# Hhip, Hedgehog-interacting protein in Rattus norvegicus

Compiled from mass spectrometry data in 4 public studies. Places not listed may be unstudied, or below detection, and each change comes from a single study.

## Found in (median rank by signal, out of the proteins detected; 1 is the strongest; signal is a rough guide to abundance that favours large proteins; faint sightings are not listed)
neurointermediate lobe of pituitary  no. 3500 of 7400 (2 studies, 2800 to 4200)

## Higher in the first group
NHE6 knockout vs wild type — hippocampus of young (1.5-month-old) male rats — 1.5-fold (n=7)
NHE6 knockout vs wild type — hippocampus of 8.5-month-old male rats — 1.6-fold (n=7)

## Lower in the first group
6 h after oleic acid vs before treatment — lung tissue of rats — 2-fold (n=3)